Caenorhabditis elegans npp-8 – Nuclear Pore complex Protein

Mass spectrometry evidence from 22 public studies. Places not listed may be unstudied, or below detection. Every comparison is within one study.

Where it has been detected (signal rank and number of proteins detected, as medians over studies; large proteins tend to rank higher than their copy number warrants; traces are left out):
gonad	no. 550 of 2500 (1 study)
young adult	no. 920 of 4900 (3 studies, 700 to 1200)
whole animal	no. 1000 of 5000 (3 studies, 990 to 1100)
larva	no. 1300 of 3300 (1 study)
whole organism	no. 1500 of 4100 (6 studies, 890 to 2000)
dauer larva	no. 1300 of 3100 (1 study)
whole body	no. 1900 of 5100 (4 studies, 1800 to 2500)

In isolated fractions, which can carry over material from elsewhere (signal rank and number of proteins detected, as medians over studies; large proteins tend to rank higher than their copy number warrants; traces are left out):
whole animal, insoluble fraction	no. 490 of 3900 (1 study)

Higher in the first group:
adult day 10 vs adult day 1 — single whole adult Caenorhabditis elegans worms — 2.3× (n=10)
adult day 10 vs adult day 5 — single whole adult Caenorhabditis elegans worms — 1.8× (n=10)
added Sip1 vs no added chaperone — insoluble fraction of lysate from non-synchronized hsp-17 deletion Caenorhabditis elegans heated at 37 °C — 1.7× (n=4)

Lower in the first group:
daf-2(e1370) vs wild type, both at day 15 of adulthood — whole adult C. elegans worms — 1.9× (n=4)

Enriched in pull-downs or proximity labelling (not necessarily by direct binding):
anti-Lys48-linked polyubiquitin IP vs anti-FLAG control IP — immunoprecipitates from wild-type Caenorhabditis elegans at day 5 of adulthood — quantified only in K48 polyUb IP (n=3)
TurboID::NPP-14 pull-down vs TurboID::PIE-1 3'UTR control — TurboID proximity-labelling pull-downs from adult Caenorhabditis elegans — 2.8× (n=3)

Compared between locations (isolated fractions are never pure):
gonad vs intestine, single-worm tissue — Caenorhabditis elegans — 48× higher (n=6)
gonad vs intestine, tissue pooled from five worms — Caenorhabditis elegans — 8× higher (n=4)